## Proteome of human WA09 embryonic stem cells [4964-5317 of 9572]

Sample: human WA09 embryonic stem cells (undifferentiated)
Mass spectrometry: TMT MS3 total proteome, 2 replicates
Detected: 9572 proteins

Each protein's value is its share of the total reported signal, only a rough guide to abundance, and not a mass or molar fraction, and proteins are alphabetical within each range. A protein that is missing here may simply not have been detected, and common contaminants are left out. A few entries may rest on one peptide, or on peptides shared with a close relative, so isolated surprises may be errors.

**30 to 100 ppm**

| Gene | Protein id |
| --- | --- |
| ABI1 | Q8IZP0 |
| ABRAXAS1 | Q6UWZ7 |
| AGPAT5 | Q9NUQ2 |
| AKT1S1 | Q96B36 |
| AMPD1 | P23109 |
| ANKRD11 | Q6UB99 |
| ANKRD26 | Q9UPS8 |
| ANKRD30A | Q9BXX3 |
| AP2S1 | P53680 |
| ARHGAP32 | A7KAX9 |
| ARHGEF11 | O15085 |
| ARID4A | P29374 |
| ASAP3 | Q8TDY4 |
| BBX | Q8WY36 |
| BLOC1S1 | P78537 |
| BORCS5 | Q969J3 |
| BRF1 | Q92994 |
| BRIP1 | Q9BX63 |
| BST2 | Q10589 |
| BUD23 | O43709 |
| C1orf226 | A1L170 |
| CABLES1 | Q8TDN4 |
| CACNA1G | O43497 |
| CACUL1 | Q86Y37 |
| CAMKMT | Q7Z624 |
| CASKIN2 | Q8WXE0 |
| CCDC8 | Q9H0W5 |
| CCDC90B | Q9GZT6 |
| CCDC97 | Q96F63 |
| CCNYL1 | Q8N7R7 |
| CDK17 | Q00537 |
| CDK4 | P11802 |
| CEBPG | P53567 |
| CEP250 | Q9BV73 |
| CEP295 | Q9C0D2 |
| CEP44 | Q9C0F1 |
| CEP78 | Q5JTW2 |
| CHAC2 | Q8WUX2 |
| CHCHD6 | Q9BRQ6 |
| CHN1 | P15882 |
| CLCN7 | P51798 |
| CLK3 | P49761 |
| CLSTN1 | O94985 |
| CMIP | Q8IY22 |
| CNOT4 | O95628 |
| CNOT7 | Q9UIV1 |
| COQ3 | Q9NZJ6 |
| CRELD1 | Q96HD1 |
| CRIPT | Q9P021 |
| CUEDC2 | Q9H467 |
| CXXC5 | Q7LFL8 |
| DAB2 | P98082 |
| DCUN1D4 | Q92564 |
| DDHD2 | O94830 |
| DDRGK1 | Q96HY6 |
| DDX55 | Q8NHQ9 |
| DENND1A | Q8TEH3 |
| DENND2A | Q9ULE3 |
| DHRS1 | Q96LJ7 |
| DMAC2L | Q99766 |
| DNAJC21 | Q5F1R6 |
| DOCK4 | Q8N1I0 |
| DPH2 | Q9BQC3 |
| DTNA | Q9Y4J8 |
| DTNBP1 | Q96EV8 |
| DUSP23 | Q9BVJ7 |
| DYM | Q7RTS9 |
| DYNC2LI1 | Q8TCX1 |
| EDEM3 | Q9BZQ6 |
| ELF2 | Q15723 |
| ELOVL5 | Q9NYP7 |
| ERAL1 | O75616 |
| ERCC5 | P28715 |
| ERGIC2 | Q96RQ1 |
| ESRP1 | Q6NXG1 |
| ESRP2 | Q9H6T0 |
| ETFDH | Q16134 |
| ETNK1 | Q9HBU6 |
| ETV6 | P41212 |
| EVL | Q9UI08 |
| EZH1 | Q92800 |
| EZH2 | Q15910 |
| FAM110B | Q8TC76 |
| FAM111B | Q6SJ93 |
| FAM120C | Q9NX05 |
| FAM168A | Q92567 |
| FAM193B | Q96PV7 |
| FASTKD5 | Q7L8L6 |
| FBXL12 | Q9NXK8 |
| FBXL18 | Q96ME1 |
| FBXL20 | Q96IG2 |
| FGD6 | Q6ZV73 |
| FNDC3B | Q53EP0 |
| FTSJ1 | Q9UET6 |
| FUCA1 | P04066 |
| FYN | P06241 |
| FZD1 | Q9UP38 |
| GALC | P54803 |
| GALE | Q14376 |
| GALK2 | Q01415 |
| GALNT1 | Q10472 |
| GATAD1 | Q8WUU5 |
| GBA2 | Q9HCG7 |
| GDAP2 | Q9NXN4 |
| GEMIN7 | Q9H840 |
| GLT8D1 | Q68CQ7 |
| GNAI1 | P63096 |
| GNGT1 | P63211 |
| GOLPH3L | Q9H4A5 |
| GORASP1 | Q9BQQ3 |
| GPAT4 | Q86UL3 |
| GPN1 | Q9HCN4 |
| GPR107 | Q5VW38 |
| GPSM1 | Q86YR5 |
| GRB7 | Q14451 |
| GSTK1 | Q9Y2Q3 |
| GTF2H1 | P32780 |
| HAUS4 | Q9H6D7 |
| HDAC6 | Q9UBN7 |
| HGH1 | Q9BTY7 |
| HLCS | P50747 |
| HS2ST1 | Q7LGA3 |
| HSD17B8 | Q92506 |
| IER3IP1 | Q9Y5U9 |
| IFT56 | A0AVF1 |
| IFT70A | Q86WT1 |
| IFT88 | Q13099 |
| IGDCC3 | Q8IVU1 |
| IKBKB | O14920 |
| IPO13 | O94829 |
| ITGA8 | P53708 |
| JAGN1 | Q8N5M9 |
| JMJD7 | P0C870 |
| KAT2A | Q92830 |
| KCTD10 | Q9H3F6 |
| KHNYN | O15037 |
| KIAA0753 | Q2KHM9 |
| KIAA0930 | Q6ICG6 |
| KIAA2013 | Q8IYS2 |
| KIF13A | Q9H1H9 |
| KIRREL1 | Q96J84 |
| KRTCAP2 | Q8N6L1 |
| KSR1 | Q8IVT5 |
| LAMA5 | O15230 |
| LAMTOR2 | Q9Y2Q5 |
| LIMK2 | P53671 |
| LLGL2 | Q6P1M3 |
| LRCH4 | O75427 |
| LRP11 | Q86VZ4 |
| LZTS1 | Q9Y250 |
| MADD | Q8WXG6 |
| MAEA | Q7L5Y9 |
| MAN2A2 | P49641 |
| MAP4K3 | Q8IVH8 |
| MAPK10 | P53779 |
| MB21D2 | Q8IYB1 |
| MBLAC2 | Q68D91 |
| MCAM | P43121 |
| MCEE | Q96PE7 |
| MCUR1 | Q96AQ8 |
| ME1 | P48163 |
| ME3 | Q16798 |
| MED20 | Q9H944 |
| MED31 | Q9Y3C7 |
| MED6 | O75586 |
| MET | P08581 |
| METTL17 | Q9H7H0 |
| MFAP3L | O75121 |
| MFN1 | Q8IWA4 |
| MGAT1 | P26572 |
| MIF4GD | A9UHW6 |
| MINPP1 | Q9UNW1 |
| MMS22L | Q6ZRQ5 |
| MRGBP | Q9NV56 |
| MRPL18 | Q9H0U6 |
| MRPL23 | Q16540 |
| MRPL27 | Q9P0M9 |
| MRPL42 | Q9Y6G3 |
| MRPS18B | Q9Y676 |
| MRPS18C | Q9Y3D5 |
| MTARC1 | Q5VT66 |
| MTF2 | Q9Y483 |
| MTM1 | Q13496 |
| MTMR6 | Q9Y217 |
| MTX3 | Q5HYI7 |
| MYH7B | A7E2Y1 |
| NAGA | P17050 |
| NAPB | Q9H115 |
| NCALD | P61601 |
| NDUFB9 | Q9Y6M9 |
| NECTIN1 | Q15223 |
| NECTIN3 | Q9NQS3 |
| NEK4 | P51957 |
| NEK6 | Q9HC98 |
| NELFCD | Q8IXH7 |
| NF2 | P35240 |
| NFYB | P25208 |
| NIN | Q8N4C6 |
| NKAP | Q8N5F7 |
| NME1 | P15531 |
| NOL12 | Q9UGY1 |
| NQO2 | P16083 |
| NSMCE3 | Q96MG7 |
| NSUN4 | Q96CB9 |
| NUP35 | Q8NFH5 |
| OCLN | Q16625 |
| OR1M1 | Q8NGA1 |
| OSBPL6 | Q9BZF3 |
| P0DOX8 | P0DOX8 |
| PAAF1 | Q9BRP4 |
| PAK5 | Q9P286 |
| PAN3 | Q58A45 |
| PAPOLG | Q9BWT3 |
| PASK | Q96RG2 |
| PAX6 | P26367 |
| PAXIP1 | Q6ZW49 |
| PDLIM2 | Q96JY6 |
| PDRG1 | Q9NUG6 |
| PECR | Q9BY49 |
| PEG10 | Q86TG7 |
| PHKG2 | P15735 |
| PIBF1 | Q8WXW3 |
| PIP5K1A | Q99755 |
| PJA2 | O43164 |
| PLEKHO2 | Q8TD55 |
| PLPP3 | O14495 |
| POGK | Q9P215 |
| POLE2 | P56282 |
| POLR2F | P61218 |
| POLR2M | P0CAP2 |
| POLRMT | O00411 |
| POP7 | O75817 |
| PPP1R14A | Q96A00 |
| PPP2CA | P67775 |
| PPP2R5A | Q15172 |
| PRKAB1 | Q9Y478 |
| PRKAB2 | O43741 |
| PRUNE1 | Q86TP1 |
| PSD3 | Q9NYI0 |
| PSTPIP2 | Q9H939 |
| PTGFRN | Q9P2B2 |
| PTPN14 | Q15678 |
| PTTG1IP | P53801 |
| RAB24 | Q969Q5 |
| RAB25 | P57735 |
| RAB5IF | Q9BUV8 |
| RAB9A | P51151 |
| RABEP2 | Q9H5N1 |
| RAD1 | O60671 |
| RAD54L2 | Q9Y4B4 |
| RBMS2 | Q15434 |
| RBMS3 | Q6XE24 |
| RCC1L | Q96I51 |
| REEP3 | Q6NUK4 |
| RFTN2 | Q52LD8 |
| RHOB | P62745 |
| RMDN3 | Q96TC7 |
| RNASEH1 | O60930 |
| RNF123 | Q5XPI4 |
| RNF13 | O43567 |
| RNF138 | Q8WVD3 |
| RNF25 | Q96BH1 |
| RNF41 | Q9H4P4 |
| RPE | Q96AT9 |
| RPS19BP1 | Q86WX3 |
| RPS6KB1 | P23443 |
| RRAGC | Q9HB90 |
| RTN4IP1 | Q8WWV3 |
| SAMD4B | Q5PRF9 |
| SAP30L | Q9HAJ7 |
| SCAP | Q12770 |
| SDR39U1 | Q9NRG7 |
| SERPINF1 | P36955 |
| SFRP1 | Q8N474 |
| SFXN4 | Q6P4A7 |
| SGTB | Q96EQ0 |
| SIPA1L2 | Q9P2F8 |
| SLC25A17 | O43808 |
| SLC33A1 | O00400 |
| SLC35B2 | Q8TB61 |
| SLC39A14 | Q15043 |
| SMYD3 | Q9H7B4 |
| SMYD5 | Q6GMV2 |
| SNCG | O76070 |
| SNX33 | Q8WV41 |
| SNX4 | O95219 |
| SOS1 | Q07889 |
| SPCS1 | Q9Y6A9 |
| SREK1IP1 | Q8N9Q2 |
| SSR1 | P43307 |
| ST7 | Q9NRC1 |
| STARD9 | Q9P2P6 |
| STX1B | P61266 |
| SUFU | Q9UMX1 |
| SUPT7L | O94864 |
| SUV39H2 | Q9H5I1 |
| SYNJ1 | O43426 |
| TADA2B | Q86TJ2 |
| TBC1D2B | Q9UPU7 |
| TBP | P20226 |
| TENT4B | Q8NDF8 |
| TERF1 | P54274 |
| TEX264 | Q9Y6I9 |
| TFAP2B | Q92481 |
| TFDP2 | Q14188 |
| TMEM192 | Q8IY95 |
| TMEM201 | Q5SNT2 |
| TMEM230 | Q96A57 |
| TMEM30A | Q9NV96 |
| TMEM9B | Q9NQ34 |
| TMOD2 | Q9NZR1 |
| TNPO2 | O14787 |
| TNRC6B | Q9UPQ9 |
| TRAPPC13 | A5PLN9 |
| TRAPPC2L | Q9UL33 |
| TRIM26 | Q12899 |
| TRIM36 | Q9NQ86 |
| TRIM5 | Q9C035 |
| TSNARE1 | Q96NA8 |
| TTF1 | Q15361 |
| TXNL4B | Q9NX01 |
| TYSND1 | Q2T9J0 |
| UBAC1 | Q9BSL1 |
| UBE2D1 | P51668 |
| UBXN6 | Q9BZV1 |
| UFM1 | P61960 |
| USP3 | Q9Y6I4 |
| VGLL4 | Q14135 |
| VMA12 | Q8N511 |
| VPS39 | Q96JC1 |
| VPS41 | P49754 |
| VPS72 | Q15906 |
| WASF1 | Q92558 |
| WDR41 | Q9HAD4 |
| WDR45B | Q5MNZ6 |
| WDR55 | Q9H6Y2 |
| WDR62 | O43379 |
| WWP2 | O00308 |
| YIF1A | O95070 |
| YRDC | Q86U90 |
| ZBTB10 | Q96DT7 |
| ZCRB1 | Q8TBF4 |
| ZFP36L1 | Q07352 |
| ZFP62 | Q8NB50 |
| ZFX | P17010 |
| ZFYVE19 | Q96K21 |
| ZHX2 | Q9Y6X8 |
| ZMAT4 | Q9H898 |
| ZNF112 | Q9UJU3 |
| ZNF277 | Q9NRM2 |
| ZNF507 | Q8TCN5 |
| ZNF627 | Q7L945 |
| ZNRD2 | O60232 |
| ZSCAN10 | Q96SZ4 |